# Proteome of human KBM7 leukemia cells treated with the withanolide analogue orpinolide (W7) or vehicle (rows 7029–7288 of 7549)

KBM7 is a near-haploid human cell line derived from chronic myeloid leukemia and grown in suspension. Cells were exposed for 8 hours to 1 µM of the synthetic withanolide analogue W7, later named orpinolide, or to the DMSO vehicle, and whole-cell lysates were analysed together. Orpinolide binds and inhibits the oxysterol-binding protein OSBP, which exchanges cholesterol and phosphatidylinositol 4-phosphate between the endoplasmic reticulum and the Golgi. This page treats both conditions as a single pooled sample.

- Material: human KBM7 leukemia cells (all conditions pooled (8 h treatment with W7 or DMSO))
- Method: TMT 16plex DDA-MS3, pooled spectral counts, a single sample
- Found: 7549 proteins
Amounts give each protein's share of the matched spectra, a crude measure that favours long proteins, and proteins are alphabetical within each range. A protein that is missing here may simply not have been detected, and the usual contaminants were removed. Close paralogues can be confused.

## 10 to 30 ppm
- ABAT – 4-aminobutyrate aminotransferase, mitochondrial [P80404]
- ABHD2 – Monoacylglycerol lipase ABHD2 [P08910]
- ACCS – 1-aminocyclopropane-1-carboxylate synthase-like protein 1 [Q96QU6]
- ACP3 – Prostatic acid phosphatase [P15309]
- AFG1L – AFG1-like ATPase [Q8WV93]
- AFMID – Kynurenine formamidase [Q63HM1]
- AKIRIN2 – Akirin-2 [Q53H80]
- ALAD – Delta-aminolevulinic acid dehydratase [P13716]
- ALG2 – Alpha-1,3/1,6-mannosyltransferase ALG2 [Q9H553]
- ALKBH2 – DNA oxidative demethylase ALKBH2 [Q6NS38]
- AMMECR1 – Nuclear protein AMMECR1 [Q9Y4X0]
- ANGEL2 – Protein angel homolog 2 [Q5VTE6]
- ANKS6 – Ankyrin repeat and SAM domain-containing protein 6 [Q68DC2]
- APOBEC3G – DNA dC->dU-editing enzyme APOBEC-3G [Q9HC16]
- ARAP2 – Arf-GAP with Rho-GAP domain, ANK repeat and PH domain-containing protein 2 [Q8WZ64]
- ARFGEF3 – Brefeldin A-inhibited guanine nucleotide-exchange protein 3 [Q5TH69]
- ARG2 – Arginase-2, mitochondrial [P78540]
- ATF6 – Cyclic AMP-dependent transcription factor ATF-6 alpha [P18850]
- ATP13A2 – Polyamine-transporting ATPase 13A2 [Q9NQ11]
- ATPAF1 – ATP synthase mitochondrial F1 complex assembly factor 1 [Q5TC12]
- B4GALT7 – Beta-1,4-galactosyltransferase 7 [Q9UBV7]
- BATF – Basic leucine zipper transcriptional factor ATF-like [Q16520]
- BEND5 – BEN domain-containing protein 5 [Q7L4P6]
- BMPR2 – Bone morphogenetic protein receptor type-2 [Q13873]
- BSPRY – B box and SPRY domain-containing protein [Q5W0U4]
- C15orf40 – UPF0235 protein C15orf40 [Q8WUR7]
- C16orf54 – Transmembrane protein C16orf54 [Q6UWD8]
- C18orf21 – UPF0711 protein C18orf21 [Q32NC0]
- C1orf122 – Uncharacterized protein C1orf122 [Q6ZSJ8]
- C2CD2 – C2 domain-containing protein 2 [Q9Y426]
- CA1 – Carbonic anhydrase 1 [P00915]
- CAMK4 – Calcium/calmodulin-dependent protein kinase type IV [Q16566]
- CCNE1 – G1/S-specific cyclin-E1 [P24864]
- CCSAP – Centriole, cilia and spindle-associated protein [Q6IQ19]
- CD3E – T-cell surface glycoprotein CD3 epsilon chain [P07766]
- CD4 – T-cell surface glycoprotein CD4 [P01730]
- CDC25A – M-phase inducer phosphatase 1 [P30304]
- CDC25C – M-phase inducer phosphatase 3 [P30307]
- CENPP – Centromere protein P [Q6IPU0]
- CERS1 – Ceramide synthase 1 [P27544]
- CHPT1 – Cholinephosphotransferase 1 [Q8WUD6]
- CLK4 – Dual specificity protein kinase CLK4 [Q9HAZ1]
- CMC1 – COX assembly mitochondrial protein homolog [Q7Z7K0]
- CNOT6 – CCR4-NOT transcription complex subunit 6 [Q9ULM6]
- COMMD6 – COMM domain-containing protein 6 [Q7Z4G1]
- COX16 – Cytochrome c oxidase assembly protein COX16 homolog, mitochondrial [Q9P0S2]
- CPEB4 – Cytoplasmic polyadenylation element-binding protein 4 [Q17RY0]
- CRIP2 – Cysteine-rich protein 2 [P52943]
- CROT – Peroxisomal carnitine O-octanoyltransferase [Q9UKG9]
- CRY2 – Cryptochrome-2 [Q49AN0]
- CRYL1 – Lambda-crystallin homolog [Q9Y2S2]
- CXXC5 – CXXC-type zinc finger protein 5 [Q7LFL8]
- CYBA – Cytochrome b-245 light chain [P13498]
- CYBRD1 – Plasma membrane ascorbate-dependent reductase CYBRD1 [Q53TN4]
- DAPP1 – Dual adapter for phosphotyrosine and 3-phosphotyrosine and 3-phosphoinositide [Q9UN19]
- DCAF10 – DDB1- and CUL4-associated factor 10 [Q5QP82]
- DCLRE1B – 5' exonuclease Apollo [Q9H816]
- DEF8 – Differentially expressed in FDCP 8 homolog [Q6ZN54]
- DEPDC1 – DEP domain-containing protein 1A [Q5TB30]
- DERPC – Decreased expression in renal and prostate cancer protein [P0CG12]
- DGKQ – Diacylglycerol kinase theta [P52824]
- DGUOK – Deoxyguanosine kinase, mitochondrial [Q16854]
- DIP2A – Disco-interacting protein 2 homolog A [Q14689]
- DNAH10 – Dynein axonemal heavy chain 10 [Q8IVF4]
- DNASE1L1 – Deoxyribonuclease-1-like 1 [P49184]
- DOP1A – Protein DOP1A [Q5JWR5]
- DPF1 – Zinc finger protein neuro-d4 [Q92782]
- DPM3 – Dolichol-phosphate mannosyltransferase subunit 3 [Q9P2X0]
- ERG28 – Ergosterol biosynthetic protein 28 homolog [Q9UKR5]
- ERO1B – ERO1-like protein beta [Q86YB8]
- ESRRA – Steroid hormone receptor ERR1 [P11474]
- ETS1 – Protein C-ets-1 [P14921]
- EVI2A – Protein EVI2A [P22794]
- FABP3 – Fatty acid-binding protein, heart [P05413]
- FADD – FAS-associated death domain protein [Q13158]
- FAM53C – Protein FAM53C [Q9NYF3]
- FUT10 – GDP-fucose protein O-fucosyltransferase 3 [Q6P4F1]
- FUT4 – Alpha-(1,3)-fucosyltransferase 4 [P22083]
- FXN – Frataxin, mitochondrial [Q16595]
- GALNT10 – Polypeptide N-acetylgalactosaminyltransferase 10 [Q86SR1]
- GJC1 – Gap junction gamma-1 protein [P36383]
- GLB1L2 – Beta-galactosidase-1-like protein 2 [Q8IW92]
- GNG10 – Guanine nucleotide-binding protein G(I)/G(S)/G(O) subunit gamma-10 [P50151]
- GNG4 – Guanine nucleotide-binding protein G(I)/G(S)/G(O) subunit gamma-4 [P50150]
- GNG7 – Guanine nucleotide-binding protein G(I)/G(S)/G(O) subunit gamma-7 [O60262]
- GNPTG – N-acetylglucosamine-1-phosphotransferase subunit gamma [Q9UJJ9]
- GPAM – Glycerol-3-phosphate acyltransferase 1, mitochondrial [Q9HCL2]
- GPC1 – Glypican-1 [P35052]
- GSKIP – GSK3B-interacting protein [Q9P0R6]
- GTF2H3 – General transcription factor IIH subunit 3 [Q13889]
- HAAO – 3-hydroxyanthranilate 3,4-dioxygenase [P46952]
- HAPSTR1 – HUWE1-associated protein modifying stress responses 1 [Q14CZ0]
- HERC3 – Probable E3 ubiquitin-protein ligase HERC3 [Q15034]
- HGFAC – Hepatocyte growth factor activator serine protease [Q04756]
- HGSNAT – Heparan-alpha-glucosaminide N-acetyltransferase [Q68CP4]
- HHEX – Hematopoietically-expressed homeobox protein HHEX [Q03014]
- HLX – H2.0-like homeobox protein [Q14774]
- HOMEZ – Homeobox and leucine zipper protein Homez [Q8IX15]
- HOXA13 – Homeobox protein Hox-A13 [P31271]
- HOXB4 – Homeobox protein Hox-B4 [P17483]
- ID3 – DNA-binding protein inhibitor ID-3 [Q02535]
- IFNGR1 – Interferon gamma receptor 1 [P15260]
- IFT22 – Intraflagellar transport protein 22 homolog [Q9H7X7]
- IGSF10 – Immunoglobulin superfamily member 10 [Q6WRI0]
- IL3RA – Interleukin-3 receptor subunit alpha [P26951]
- ING4 – Inhibitor of growth protein 4 [Q9UNL4]
- INIP – SOSS complex subunit C [Q9NRY2]
- IRF3 – Interferon regulatory factor 3 [Q14653]
- IRX5 – Iroquois-class homeodomain protein IRX-5 [P78411]
- ITGAM – Integrin alpha-M [P11215]
- ITPRIPL1 – Inositol 1,4,5-trisphosphate receptor-interacting protein-like 1 [Q6GPH6]
- JRK – Jerky protein homolog [O75564]
- JTB – Protein JTB [O76095]
- KCNK5 – Potassium channel subfamily K member 5 [O95279]
- KDM6B – Lysine-specific demethylase 6B [O15054]
- KIAA1671 – Uncharacterized protein KIAA1671 [Q9BY89]
- KIF24 – Kinesin-like protein KIF24 [Q5T7B8]
- KIF26A – Kinesin-like protein KIF26A [Q9ULI4]
- KLF12 – Krueppel-like factor 12 [Q9Y4X4]
- KLHDC10 – Kelch domain-containing protein 10 [Q6PID8]
- KLHDC2 – Kelch domain-containing protein 2 [Q9Y2U9]
- KLHL12 – Kelch-like protein 12 [Q53G59]
- KMT5C – Histone-lysine N-methyltransferase KMT5C [Q86Y97]
- LAMTOR3 – Ragulator complex protein LAMTOR3 [Q9UHA4]
- LETMD1 – LETM1 domain-containing protein 1 [Q6P1Q0]
- LMO2 – Rhombotin-2 [P25791]
- LPCAT4 – Lysophospholipid acyltransferase LPCAT4 [Q643R3]
- LPIN1 – Phosphatidate phosphatase LPIN1 [Q14693]
- LSM11 – U7 snRNA-associated Sm-like protein LSm11 [P83369]
- MAB21L1 – Putative nucleotidyltransferase MAB21L1 [Q13394]
- MANEA – Glycoprotein endo-alpha-1,2-mannosidase [Q5SRI9]
- MAPKAP1 – Target of rapamycin complex 2 subunit MAPKAP1 [Q9BPZ7]
- MAPKBP1 – Mitogen-activated protein kinase-binding protein 1 [O60336]
- MARCHF6 – E3 ubiquitin-protein ligase MARCHF6 [O60337]
- MED31 – Mediator of RNA polymerase II transcription subunit 31 [Q9Y3C7]
- MFSD10 – Major facilitator superfamily domain-containing protein 10 [Q14728]
- MFSD12 – Major facilitator superfamily domain-containing protein 12 [Q6NUT3]
- MGAT5 – Alpha-1,6-mannosylglycoprotein 6-beta-N-acetylglucosaminyltransferase A [Q09328]
- MIGA2 – Mitoguardin 2 [Q7L4E1]
- MLLT11 – Protein AF1q [Q13015]
- MPPE1 – Metallophosphoesterase 1 [Q53F39]
- MPZL1 – Myelin protein zero-like protein 1 [O95297]
- MRNIP – MRN complex-interacting protein [Q6NTE8]
- MRPL55 – Large ribosomal subunit protein mL55 [Q7Z7F7]
- MRTFA – Myocardin-related transcription factor A [Q969V6]
- MSH5 – MutS protein homolog 5 [O43196]
- MT-ATP6 – ATP synthase F(0) complex subunit a [P00846]
- MT-ND5 – NADH-ubiquinone oxidoreductase chain 5 [P03915]
- MTHFR – Methylenetetrahydrofolate reductase (NADPH) [P42898]
- MVP – Major vault protein [Q14764]
- MXD4 – Max dimerization protein 4 [Q14582]
- MYL4 – Myosin light chain 4 [P12829]
- MZT1 – Mitotic-spindle organizing protein 1 [Q08AG7]
- NAA38 – N-alpha-acetyltransferase 38, NatC auxiliary subunit [Q9BRA0]
- NAB1 – NGFI-A-binding protein 1 [Q13506]
- NAIF1 – Nuclear apoptosis-inducing factor 1 [Q69YI7]
- NDST2 – Bifunctional heparan sulfate N-deacetylase/N-sulfotransferase 2 [P52849]
- NDUFAF6 – NADH dehydrogenase (ubiquinone) complex I, assembly factor 6 [Q330K2]
- NFIC – Nuclear factor 1 C-type [P08651]
- NGFR – Tumor necrosis factor receptor superfamily member 16 [P08138]
- NR2C1 – Nuclear receptor subfamily 2 group C member 1 [P13056]
- NUDT8 – Mitochondrial coenzyme A diphosphatase NUDT8 [Q8WV74]
- NYAP1 – Neuronal tyrosine-phosphorylated phosphoinositide-3-kinase adapter 1 [Q6ZVC0]
- OASL – 2'-5'-oligoadenylate synthase-like protein [Q15646]
- OGFOD2 – 2-oxoglutarate and iron-dependent oxygenase domain-containing protein 2 [Q6N063]
- PACC1 – Proton-activated chloride channel [Q9H813]
- PAX5 – Paired box protein Pax-5 [Q02548]
- PDGFC – Platelet-derived growth factor C [Q9NRA1]
- PEDS1 – Plasmanylethanolamine desaturase 1 [A5PLL7]
- PELI2 – E3 ubiquitin-protein ligase pellino homolog 2 [Q9HAT8]
- PEX26 – Peroxisome assembly protein 26 [Q7Z412]
- PIGH – Phosphatidylinositol N-acetylglucosaminyltransferase subunit H [Q14442]
- PLEKHO1 – Pleckstrin homology domain-containing family O member 1 [Q53GL0]
- PLP2 – Proteolipid protein 2 [Q04941]
- PODXL2 – Podocalyxin-like protein 2 [Q9NZ53]
- POFUT2 – GDP-fucose protein O-fucosyltransferase 2 [Q9Y2G5]
- PRDM6 – Putative histone-lysine N-methyltransferase PRDM6 [Q9NQX0]
- PRELID1 – PRELI domain-containing protein 1, mitochondrial [Q9Y255]
- PRKCZ – Protein kinase C zeta type [Q05513]
- PRUNE1 – Exopolyphosphatase PRUNE1 [Q86TP1]
- PSEN2 – Presenilin-2 [P49810]
- PTPRE – Receptor-type tyrosine-protein phosphatase epsilon [P23469]
- PXMP2 – Peroxisomal membrane protein 2 [Q9NR77]
- RAB22A – Ras-related protein Rab-22A [Q9UL26]
- RAB28 – Ras-related protein Rab-28 [P51157]
- RAB31 – Ras-related protein Rab-31 [Q13636]
- RAB6C – Ras-related protein Rab-6C [Q9H0N0]
- RASSF7 – Ras association domain-containing protein 7 [Q02833]
- RCE1 – CAAX prenyl protease 2 [Q9Y256]
- RFX2 – DNA-binding protein RFX2 [P48378]
- RFX3 – Transcription factor RFX3 [P48380]
- RNF13 – E3 ubiquitin-protein ligase RNF13 [O43567]
- RNF187 – E3 ubiquitin-protein ligase RNF187 [Q5TA31]
- RNFT1 – E3 ubiquitin-protein ligase RNFT1 [Q5M7Z0]
- SC5D – Lathosterol oxidase [O75845]
- SEC14L2 – SEC14-like protein 2 [O76054]
- SERPINE2 – Glia-derived nexin [P07093]
- SFT2D3 – Vesicle transport protein SFT2C [Q587I9]
- SH3BP4 – SH3 domain-binding protein 4 [Q9P0V3]
- SIAE – Sialate O-acetylesterase [Q9HAT2]
- SIAH1 – E3 ubiquitin-protein ligase SIAH1 [Q8IUQ4]
- SINHCAF – SIN3-HDAC complex-associated factor [Q9NP50]
- SLC16A2 – Monocarboxylate transporter 8 [P36021]
- SLC26A2 – Sulfate transporter [P50443]
- SLC29A2 – Equilibrative nucleoside transporter 2 [Q14542]
- SLC30A6 – Zinc transporter 6 [Q6NXT4]
- SLC38A7 – Sodium-coupled neutral amino acid transporter 7 [Q9NVC3]
- SLITRK5 – SLIT and NTRK-like protein 5 [O94991]
- SMIM24 – Small integral membrane protein 24 [O75264]
- SMURF2 – E3 ubiquitin-protein ligase SMURF2 [Q9HAU4]
- SNTA1 – Alpha-1-syntrophin [Q13424]
- SOX4 – Transcription factor SOX-4 [Q06945]
- SPI1 – Transcription factor PU.1 [P17947]
- SPIDR – DNA repair-scaffolding protein [Q14159]
- SPIN2B – Spindlin-2B [Q9BPZ2]
- SPIN4 – Spindlin-4 [Q56A73]
- SRD5A3 – Polyprenal reductase [Q9H8P0]
- SSBP4 – Single-stranded DNA-binding protein 4 [Q9BWG4]
- ST3GAL4 – CMP-N-acetylneuraminate-beta-galactosamide-alpha-2,3-sialyltransferase 4 [Q11206]
- STX12 – Syntaxin-12 [Q86Y82]
- SYNGR2 – Synaptogyrin-2 [O43760]
- TAF12 – Transcription initiation factor TFIID subunit 12 [Q16514]
- TAF1A – TATA box-binding protein-associated factor RNA polymerase I subunit A [Q15573]
- TAF1C – TATA box-binding protein-associated factor RNA polymerase I subunit C [Q15572]
- TENT4A – Terminal nucleotidyltransferase 4A [Q5XG87]
- TM2D3 – TM2 domain-containing protein 3 [Q9BRN9]
- TMCO4 – Transmembrane and coiled-coil domain-containing protein 4 [Q5TGY1]
- TMEM41B – Transmembrane protein 41B [Q5BJD5]
- TMEM97 – Sigma intracellular receptor 2 [Q5BJF2]
- TNFAIP8L2 – Tumor necrosis factor alpha-induced protein 8-like protein 2 [Q6P589]
- TNFSF10 – Tumor necrosis factor ligand superfamily member 10 [P50591]
- TOB2 – Protein Tob2 [Q14106]
- TP53I3 – Quinone oxidoreductase PIG3 [Q53FA7]
- TPMT – Thiopurine S-methyltransferase [P51580]
- TRAPPC6B – Trafficking protein particle complex subunit 6B [Q86SZ2]
- TRMT12 – tRNA wybutosine-synthesizing protein 2 homolog [Q53H54]
- TTC38 – Tetratricopeptide repeat protein 38 [Q5R3I4]
- TTLL4 – Tubulin monoglutamylase TTLL4 [Q14679]
- TTN – Titin [Q8WZ42]
- TYSND1 – Peroxisomal leader peptide-processing protease [Q2T9J0]
- UBXN2B – UBX domain-containing protein 2B [Q14CS0]
- UVSSA – UV-stimulated scaffold protein A [Q2YD98]
- VANGL2 – Vang-like protein 2 [Q9ULK5]
- WASF3 – Actin-binding protein WASF3 [Q9UPY6]
- WWC1 – Protein KIBRA [Q8IX03]
- WWOX – WW domain-containing oxidoreductase [Q9NZC7]
- ZBTB25 – Zinc finger and BTB domain-containing protein 25 [P24278]
- ZCCHC4 – rRNA N(6)-adenosine-methyltransferase ZCCHC4 [Q9H5U6]
- ZDHHC18 – Palmitoyltransferase ZDHHC18 [Q9NUE0]
- ZDHHC24 – Probable palmitoyltransferase ZDHHC24 [Q6UX98]
- ZFAND3 – AN1-type zinc finger protein 3 [Q9H8U3]
- ZFP62 – Zinc finger protein 62 homolog [Q8NB50]
- ZKSCAN3 – Zinc finger protein with KRAB and SCAN domains 3 [Q9BRR0]
- ZNF185 – Zinc finger protein 185 [O15231]
- ZNF480 – Zinc finger protein 480 [Q8WV37]
- ZNF618 – Zinc finger protein 618 [Q5T7W0]
- ZNF7 – Zinc finger protein 7 [P17097]
- ZNF74 – Zinc finger protein 74 [Q16587]
- ZNF746 – Zinc finger protein 746 [Q6NUN9]
- ZNF865 – Zinc finger protein 865 [P0CJ78]